## AUH – AU RNA binding methylglutaconyl-CoA hydratase, Bos taurus

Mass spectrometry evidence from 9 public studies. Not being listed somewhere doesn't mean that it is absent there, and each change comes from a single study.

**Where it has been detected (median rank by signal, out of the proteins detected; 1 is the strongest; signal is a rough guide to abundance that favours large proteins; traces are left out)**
sperm — no. 450 of 1700 (3 studies, 400 to 660)
kidney — no. 990 of 5200 (1 study)
arcuate nucleus — no. 1500 of 4300 (1 study)
rumen epithelium — no. 2000 of 3000 (1 study)
anterior pituitary — no. 2500 of 3800 (1 study)

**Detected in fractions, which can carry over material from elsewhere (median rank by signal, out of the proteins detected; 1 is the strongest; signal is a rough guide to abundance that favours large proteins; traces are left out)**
heart, mitochondria — no. 720 of 3500 (1 study)

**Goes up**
primary bovine myoblast lines derived from skeletal muscle and expanded in culture; conventional differentiation medium vs undifferentiated myoblasts in myoblast medium: 2x (n=2)